# Zea mays LOC100502201 60S ribosomal protein L30-2 [C4J986]

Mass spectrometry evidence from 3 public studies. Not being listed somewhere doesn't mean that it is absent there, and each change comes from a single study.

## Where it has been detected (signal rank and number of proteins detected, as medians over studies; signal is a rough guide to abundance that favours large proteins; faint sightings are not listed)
  root	no. 540 of 2200 (1 study)
  root (Zea mays with Herbaspirillum seropedicae)	no. 480 of 1000 (1 study)

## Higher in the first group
  leaves of popcorn maize seedlings of the osmotic-tolerant inbred line 1824-2; PEG osmotic stress vs control in tolerant line: 5.4x (n=3)
  leaves of popcorn maize seedlings of the osmotic-sensitive inbred line 1877-3; PEG osmotic stress vs control in sensitive line: quantified only in Sensitive PEG (n=3)